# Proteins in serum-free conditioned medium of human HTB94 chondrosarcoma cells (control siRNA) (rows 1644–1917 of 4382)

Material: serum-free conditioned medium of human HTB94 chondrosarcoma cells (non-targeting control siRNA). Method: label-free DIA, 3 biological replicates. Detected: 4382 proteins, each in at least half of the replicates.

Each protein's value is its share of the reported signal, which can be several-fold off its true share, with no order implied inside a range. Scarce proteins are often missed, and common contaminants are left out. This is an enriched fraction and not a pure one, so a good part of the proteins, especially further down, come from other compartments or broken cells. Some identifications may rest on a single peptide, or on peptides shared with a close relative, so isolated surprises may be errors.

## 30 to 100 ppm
gene	protein	known_location
AAR2	Protein AAR2 homolog	
ABI1	Abl interactor 1	cytoplasm and nucleus
ACADM	Medium-chain specific acyl-CoA dehydrogenase, mitochondrial	mitochondrion
ACBD3	Golgi resident protein GCP60	Golgi and mitochondrion
ACYP1	Acylphosphatase-1	
ADAR	Double-stranded RNA-specific adenosine deaminase	cytoplasm and nucleus
ADI1	Acireductone dioxygenase	cytoplasm and nucleus
ADM	Pro-adrenomedullin	secreted
AFG3L2	Mitochondrial inner membrane m-AAA protease component AFG3L2	mitochondrion
AGL	Glycogen debranching enzyme	cytoplasm
AKR1B10	Aldo-keto reductase family 1 member B10	lysosome and secreted
ALDH7A1	Alpha-aminoadipic semialdehyde dehydrogenase	cytoplasm and cytosol
AMIGO2	Amphoterin-induced protein 2	cell membrane and nucleus
ANTXR1	Anthrax toxin receptor 1	cell membrane and cell projection
AP1S1	AP-1 complex subunit sigma-1A	Golgi and cytoplasmic vesicle membrane
AP3M1	AP-3 complex subunit mu-1	Golgi and cytoplasmic vesicle membrane
APPL1	DCC-interacting protein 13-alpha	early endosome membrane and nucleus
ARMC10	Armadillo repeat-containing protein 10	endoplasmic reticulum and mitochondrion
ARMT1	Damage-control phosphatase ARMT1	
ARPC5L	Actin-related protein 2/3 complex subunit 5-like protein	cytoplasm and cytoskeleton
AVEN	Cell death regulator Aven	endomembrane system
B3GNT2	N-acetyllactosaminide beta-1,3-N-acetylglucosaminyltransferase 2	Golgi
B4GALT4	Beta-1,4-galactosyltransferase 4	Golgi and secreted
BAG2	BAG family molecular chaperone regulator 2	
BCAM	Basal cell adhesion molecule	cell membrane
BCAS2	Pre-mRNA-splicing factor SPF27	nucleus and nucleolus
BLOC1S2	Biogenesis of lysosome-related organelles complex 1 subunit 2	cytoplasm and cytoskeleton
CA12	Carbonic anhydrase 12	membrane and cell membrane
CALD1	Caldesmon	cytoplasm and cytoskeleton
CARHSP1	Calcium-regulated heat-stable protein 1	cytoplasm and p-body
CASP3	Caspase-3	cytoplasm
CD151	CD151 antigen	cell membrane
CD2AP	CD2-associated protein	cytoplasm and cytoskeleton
CD2BP2	CD2 antigen cytoplasmic tail-binding protein 2	cytoplasm and nucleus
CDC73	Parafibromin	nucleus
CDKN1B	Cyclin-dependent kinase inhibitor 1B	nucleus and cytoplasm
CEMIP2	Cell surface hyaluronidase CEMIP2	cell membrane
CHMP1B	Charged multivesicular body protein 1b	cytoplasm and cytosol
CHST12	Carbohydrate sulfotransferase 12	Golgi
CIAO2B	Cytosolic iron-sulfur assembly component 2B	nucleus and cytoplasm
CLEC3B	Tetranectin	secreted
CLIP1	CAP-Gly domain-containing linker protein 1	cytoplasm and cytoskeleton
CNOT3	CCR4-NOT transcription complex subunit 3	cytoplasm and nucleus
COLGALT1	Procollagen galactosyltransferase 1	endoplasmic reticulum
COMT	Catechol O-methyltransferase	cytoplasm and cell membrane
CPQ	Carboxypeptidase Q	endoplasmic reticulum and Golgi
CPSF1	Cleavage and polyadenylation specificity factor subunit 1	nucleus and nucleoplasm
CPSF6	Cleavage and polyadenylation specificity factor subunit 6	nucleus and nucleoplasm
CSDE1	Cold shock domain-containing protein E1	cytoplasm and stress granule
CSK	Tyrosine-protein kinase CSK	cytoplasm and cell membrane
CTBP1	C-terminal-binding protein 1	cytoplasm and nucleus
CTIF	CBP80/20-dependent translation initiation factor	cytoplasm and perinuclear region
CTNNBL1	Beta-catenin-like protein 1	nucleus and cytoplasm
CTSS	Cathepsin S	lysosome and secreted
CUL1	Cullin-1	
CYFIP1	Cytoplasmic FMR1-interacting protein 1	cytoplasm and perinuclear region
DAP	Death-associated protein 1	
DARS2	Aspartate--tRNA ligase, mitochondrial	mitochondrion
DCTN1	Dynactin subunit 1	cytoplasm and cytoskeleton
DDX23	Probable ATP-dependent RNA helicase DDX23	nucleus and chromosome
DNAAF2	Protein kintoun	cytoplasm and dynein axonemal particle
DNAJA1	DnaJ homolog subfamily A member 1	membrane and cytoplasm
DNAJC3	DnaJ homolog subfamily C member 3	endoplasmic reticulum
DNM2	Dynamin-2	cytoplasm and cytoskeleton
DNMT1	DNA (cytosine-5)-methyltransferase 1	nucleus
DNPH1	5-hydroxymethyl-dUMP N-hydrolase	cytoplasm and nucleus
DR1	Protein Dr1	nucleus
DSG2	Desmoglein-2	cell membrane and cell junction
DYNC1LI2	Cytoplasmic dynein 1 light intermediate chain 2	cytoplasm and cytoskeleton
DYNLT1	Dynein light chain Tctex-type 1	Golgi and cytoplasm
EDN1	Endothelin-1	secreted
EHD1	EH domain-containing protein 1	recycling endosome membrane and early endosome membrane
EIF4G2	Eukaryotic translation initiation factor 4 gamma 2	
EMD	Emerin	nucleus
EMILIN2	EMILIN-2	secreted and extracellular space
ENY2	Transcription and mRNA export factor ENY2	nucleus and nucleoplasm
EPHB2	Ephrin type-B receptor 2	cell membrane and cell projection
EPHB4	Ephrin type-B receptor 4	cell membrane
EXOSC4	Exosome complex component RRP41	cytoplasm and nucleus
EXT2	Exostosin-2	Golgi and endoplasmic reticulum
FAM20B	Glycosaminoglycan xylosylkinase	Golgi
FAM50A	Protein FAM50A	nucleus
FDXR	NADPH:adrenodoxin oxidoreductase, mitochondrial	mitochondrion
FHL3	Four and a half LIM domains protein 3	nucleus and cytoplasm
FKBP9	Peptidyl-prolyl cis-trans isomerase FKBP9	endoplasmic reticulum
FNTA	Protein farnesyltransferase/geranylgeranyltransferase type-1 subunit alpha	
FTH1	Ferritin heavy chain	cytoplasm and lysosome
FTO	Alpha-ketoglutarate-dependent dioxygenase FTO	nucleus and cytoplasm
FUBP3	Far upstream element-binding protein 3	nucleus
FXR1	RNA-binding protein FXR1	cytoplasm and cytoplasmic ribonucleoprotein granule
GALE	UDP-glucose 4-epimerase	
GALNT1	Polypeptide N-acetylgalactosaminyltransferase 1	Golgi and secreted
GALNT18	Polypeptide N-acetylgalactosaminyltransferase 18	Golgi
GAPVD1	GTPase-activating protein and VPS9 domain-containing protein 1	membrane and endosome
GCLC	Glutamate--cysteine ligase catalytic subunit	
GCNT1	Beta-1,3-galactosyl-O-glycosyl-glycoprotein beta-1,6-N-acetylglucosaminyltransferase	Golgi
GEMIN5	Gem-associated protein 5	nucleus and nucleoplasm
GIPC1	PDZ domain-containing protein GIPC1	cytoplasm and membrane
GLRX	Glutaredoxin-1	cytoplasm
GLRX5	Glutaredoxin-related protein 5, mitochondrial	mitochondrion
GNPDA2	Glucosamine-6-phosphate deaminase 2	cytoplasm
GON7	EKC/KEOPS complex subunit GON7	nucleus
GRWD1	Glutamate-rich WD repeat-containing protein 1	nucleus and nucleolus
GSTK1	Glutathione S-transferase kappa 1	peroxisome
GUK1	Guanylate kinase	photoreceptor inner segment and cytoplasm
HDLBP	Vigilin	cytoplasm and nucleus
HEBP2	Heme-binding protein 2	cytoplasm and mitochondrion
HIBCH	3-hydroxyisobutyryl-CoA hydrolase, mitochondrial	mitochondrion
HSBP1	Heat shock factor-binding protein 1	nucleus
IFT25	Intraflagellar transport protein 25 homolog	cell projection and cilium
IGFBP3	Insulin-like growth factor-binding protein 3	secreted and nucleus
INHBA	Inhibin beta A chain	secreted
KPNA1	Importin subunit alpha-5	cytoplasm and nucleus
KYAT3	Kynurenine--oxoglutarate transaminase 3	
L3HYPDH	Trans-3-hydroxy-L-proline dehydratase	
LAMP2	Lysosome-associated membrane glycoprotein 2	lysosome and endosome membrane
LARP1	La-related protein 1	cytoplasm and cytoplasmic granule
LARP7	La-related protein 7	nucleus and nucleoplasm
LETM1	Mitochondrial proton/calcium exchanger protein	mitochondrion
LIF	Leukemia inhibitory factor	secreted
LMAN1	Protein ERGIC-53	endoplasmic reticulum and Golgi
LMCD1	LIM and cysteine-rich domains protein 1	cytoplasm and nucleus
LNPEP	Leucyl-cystinyl aminopeptidase	cell membrane and secreted
LRBA	Lipopolysaccharide-responsive and beige-like anchor protein	cell membrane and endoplasmic reticulum
LRP11	Low-density lipoprotein receptor-related protein 11	membrane
LRPPRC	Leucine-rich PPR motif-containing protein, mitochondrial	mitochondrion and nucleus
LYAR	Cell growth-regulating nucleolar protein	nucleus and nucleolus
LYPLAL1	Lysophospholipase-like protein 1	cytoplasm and cytosol
LZIC	Protein LZIC	
MACF1	Microtubule-actin cross-linking factor 1, isoforms 1/2/3/4/5	cytoplasm and cytoskeleton
MBTPS1	Membrane-bound transcription factor site-1 protease	endoplasmic reticulum and Golgi
MEMO1	Protein MEMO1	
MESD	LRP chaperone MESD	endoplasmic reticulum
MICAL2	[F-actin]-monooxygenase MICAL2	nucleus and cytoplasm
MIEN1	Migration and invasion enhancer 1	cytoplasm and cytosol
MMP3	Stromelysin-1	secreted and extracellular space
MOB4	MOB-like protein phocein	cytoplasm and perinuclear region
MPST	3-mercaptopyruvate sulfurtransferase	cytoplasm and mitochondrion
MRPL39	Large ribosomal subunit protein mL39	mitochondrion
MTA2	Metastasis-associated protein MTA2	nucleus
MTHFD2	Bifunctional methylenetetrahydrofolate dehydrogenase/cyclohydrolase, mitochondrial	mitochondrion
NAA20	N-alpha-acetyltransferase 20	cytoplasm and nucleus
NCKAP1	Nck-associated protein 1	cell membrane and cell projection
NDRG3	Protein NDRG3	
NENF	Neudesin	secreted and extracellular space
NHERF2	Na(+)/H(+) exchange regulatory cofactor NHE-RF2	endomembrane system and nucleus
NIPSNAP3A	Protein NipSnap homolog 3A	cytoplasm and cytosol
NMT1	Glycylpeptide N-tetradecanoyltransferase 1	cytoplasm and cytosol
NOL7	U3 small nucleolar RNA-associated protein NOL7	nucleus and nucleolus
NR2C2AP	Nuclear receptor 2C2-associated protein	nucleus
NSF	Vesicle-fusing ATPase	cytoplasm
NUP214	Nuclear pore complex protein Nup214	nucleus and nuclear pore complex
NUP93	Nuclear pore complex protein Nup93	nucleus and nuclear pore complex
OS9	Protein OS-9	endoplasmic reticulum
OSCAR	Osteoclast-associated immunoglobulin-like receptor	secreted and cell membrane
PAK2	Serine/threonine-protein kinase PAK 2	cytoplasm and nucleus
PAPOLA	Poly(A) polymerase alpha	cytoplasm and nucleus
PAPSS1	Bifunctional 3'-phosphoadenosine 5'-phosphosulfate synthase 1	
PARVA	Alpha-parvin	cell junction and focal adhesion
PEA15	Astrocytic phosphoprotein PEA-15	cytoplasm
PELP1	Proline-, glutamic acid- and leucine-rich protein 1	nucleus and nucleolus
PGF	Placenta growth factor	secreted
PICALM	Phosphatidylinositol-binding clathrin assembly protein	cell membrane and membrane
PLS1	Plastin-1	cytoplasm and cell projection
PLXNB2	Plexin-B2	cell membrane
PML	Protein PML	nucleus and nucleoplasm
POLE3	DNA polymerase epsilon subunit 3	nucleus
POLR1B	DNA-directed RNA polymerase I subunit RPA2	nucleus and nucleolus
POLR2K	DNA-directed RNA polymerases I, II, and III subunit RPABC4	nucleus and nucleolus
PPCS	Phosphopantothenate--cysteine ligase	
PPIL4	Peptidyl-prolyl cis-trans isomerase-like 4	nucleus
PPP1CC	Serine/threonine-protein phosphatase PP1-gamma catalytic subunit	cytoplasm and nucleus
PPP1R18	Phostensin	cytoplasm and cytoskeleton
PPP1R2	Protein phosphatase inhibitor 2	
PPP3R1	Calcineurin subunit B type 1	cytoplasm and cytosol
PPT2	Lysosomal thioesterase PPT2	lysosome
PPWD1	Peptidylprolyl isomerase domain and WD repeat-containing protein 1	nucleus
PRDX4	Peroxiredoxin-4	cytoplasm and endoplasmic reticulum
PRP4K	Serine/threonine-protein kinase PRP4 homolog	nucleus and chromosome
PRPF8	Pre-mRNA-processing-splicing factor 8	nucleus
PRPSAP2	Phosphoribosyl pyrophosphate synthase-associated protein 2	
PSMC4	26S proteasome regulatory subunit 6B	cytoplasm and nucleus
PSME3IP1	PSME3-interacting protein	nucleus
PSMG3	Proteasome assembly chaperone 3	
PSPC1	Paraspeckle component 1	nucleus and nucleolus
PURA	Transcriptional activator protein Pur-alpha	nucleus
PWP1	Periodic tryptophan protein 1 homolog	nucleus and nucleolus
PYM1	Partner of Y14 and mago	cytoplasm and nucleus
QTRT2	Queuine tRNA-ribosyltransferase accessory subunit 2	cytoplasm and mitochondrion
RAB3B	Ras-related protein Rab-3B	cell membrane and Golgi
RAB5C	Ras-related protein Rab-5C	cell membrane and early endosome membrane
RABL6	Rab-like protein 6	cytoplasm and nucleus
RAD21	Double-strand-break repair protein rad21 homolog	nucleus and chromosome
RARS2	Probable arginine--tRNA ligase, mitochondrial	mitochondrion
RASA1	Ras GTPase-activating protein 1	cytoplasm
RBBP5	Retinoblastoma-binding protein 5	nucleus
RBM25	RNA-binding protein 25	nucleus and cytoplasm
RBM39	RNA-binding protein 39	nucleus
RBX1	E3 ubiquitin-protein ligase RBX1	cytoplasm and nucleus
RIC8A	Chaperone Ric-8A	cytoplasm and cell cortex
RTN4R	Reticulon-4 receptor	cell membrane and membrane raft
RWDD1	RWD domain-containing protein 1	
SAAL1	Protein SAAL1	nucleus
SAP18	Histone deacetylase complex subunit SAP18	nucleus and cytoplasm
SART3	Spliceosome associated factor 3, U4/U6 recycling protein	nucleus and nucleoplasm
SCPEP1	Retinoid-inducible serine carboxypeptidase	secreted
SDC4	Syndecan-4	membrane and secreted
SEC24A	Protein transport protein Sec24A	cytoplasmic vesicle and copii-coated vesicle membrane
SEC24D	Protein transport protein Sec24D	cytoplasmic vesicle and copii-coated vesicle membrane
SEH1L	Nucleoporin SEH1	chromosome and centromere
SELENBP1	Methanethiol oxidase	nucleus and cytoplasm
SERPINB7	Serpin B7	cytoplasm
SERPINB8	Serpin B8	cytoplasm
SERPINE2	Glia-derived nexin	secreted and extracellular space
SETD3	Actin-histidine N-methyltransferase	cytoplasm and nucleus
SF3B5	Splicing factor 3B subunit 5	nucleus
SF3B6	Splicing factor 3B subunit 6	nucleus
SH3KBP1	SH3 domain-containing kinase-binding protein 1	cytoplasm and cytoskeleton
SHMT1	Serine hydroxymethyltransferase, cytosolic	cytoplasm
SIL1	Nucleotide exchange factor SIL1	endoplasmic reticulum
SIRPA	Tyrosine-protein phosphatase non-receptor type substrate 1	membrane
SKIC8	Superkiller complex protein 8	nucleus and cytoplasm
SLK	STE20-like serine/threonine-protein kinase	cytoplasm
SLPI	Antileukoproteinase	secreted
SMAP	Small acidic protein	
SMARCC1	SWI/SNF complex subunit SMARCC1	nucleus and cytoplasm
SMC1A	Structural maintenance of chromosomes protein 1A	nucleus and chromosome
SMU1	WD40 repeat-containing protein SMU1	cytoplasm and nucleus
SNRNP40	U5 small nuclear ribonucleoprotein 40 kDa protein	nucleus
SNRPB2	U2 small nuclear ribonucleoprotein B''	nucleus
SNX2	Sorting nexin-2	early endosome membrane and cell projection
SPRYD7	SPRY domain-containing protein 7	
SQSTM1	Sequestosome-1	cytoplasmic vesicle and autophagosome
SRP19	Signal recognition particle 19 kDa protein	cytoplasm and nucleus
SRP68	Signal recognition particle subunit SRP68	cytoplasm and nucleus
SRP72	Signal recognition particle subunit SRP72	cytoplasm and endoplasmic reticulum
SRRM1	Serine/arginine repetitive matrix protein 1	nucleus
STAT1	Signal transducer and activator of transcription 1-alpha/beta	cytoplasm and nucleus
STAU1	Double-stranded RNA-binding protein Staufen homolog 1	cytoplasm and rough endoplasmic reticulum
STRN	Striatin	cytoplasm and membrane
SUCLG2	Succinate--CoA ligase [GDP-forming] subunit beta, mitochondrial	mitochondrion
TBC1D5	TBC1 domain family member 5	endosome membrane and cytoplasmic vesicle
TBCD	Tubulin-specific chaperone D	cell junction and tight junction
THSD4	Thrombospondin type-1 domain-containing protein 4	secreted and extracellular space
THYN1	Thymocyte nuclear protein 1	nucleus
TIGAR	Fructose-2,6-bisphosphatase TIGAR	cytoplasm and nucleus
TLE3	Transducin-like enhancer protein 3	nucleus
TNFRSF21	Tumor necrosis factor receptor superfamily member 21	cell membrane
TOMM70	Mitochondrial import receptor subunit TOM70	mitochondrion
TOR1B	Torsin-1B	endoplasmic reticulum and nucleus
TRA2A	Transformer-2 protein homolog alpha	nucleus
TSNAX	Translin-associated protein X	cytoplasm and perinuclear region
TUBB3	Tubulin beta-3 chain	cytoplasm and cytoskeleton
TUBGCP2	Gamma-tubulin complex component 2	cytoplasm and cytoskeleton
TXNL4A	Thioredoxin-like protein 4A	nucleus
UBA6	Ubiquitin-like modifier-activating enzyme 6	
UBE2E2	Ubiquitin-conjugating enzyme E2 E2	
UBE2G1	Ubiquitin-conjugating enzyme E2 G1	
UBL4A	Ubiquitin-like protein 4A	cytoplasm and cytosol
UGGT1	UDP-glucose:glycoprotein glucosyltransferase 1	endoplasmic reticulum
USP10	Ubiquitin carboxyl-terminal hydrolase 10	cytoplasm and nucleus
VPS25	Vacuolar protein-sorting-associated protein 25	cytoplasm and endosome membrane
VPS26B	Vacuolar protein sorting-associated protein 26B	cytoplasm and membrane
VPS28	Vacuolar protein sorting-associated protein 28 homolog	cell membrane and late endosome membrane
VPS36	Vacuolar protein-sorting-associated protein 36	cytoplasm and endosome
VPS4B	Vacuolar protein sorting-associated protein 4B	late endosome membrane
WDR5	WD repeat-containing protein 5	nucleus
XPO5	Exportin-5	nucleus and cytoplasm
XRCC1	DNA repair protein XRCC1	nucleus and chromosome
YBX3	Y-box-binding protein 3	cytoplasm and nucleus
ZC3H4	Zinc finger CCCH domain-containing protein 4	chromosome
ZFPL1	Zinc finger protein-like 1	Golgi
ZFR	Zinc finger RNA-binding protein	nucleus and cytoplasm
ZNF622	Cytoplasmic 60S subunit biogenesis factor ZNF622	cytoplasm and nucleus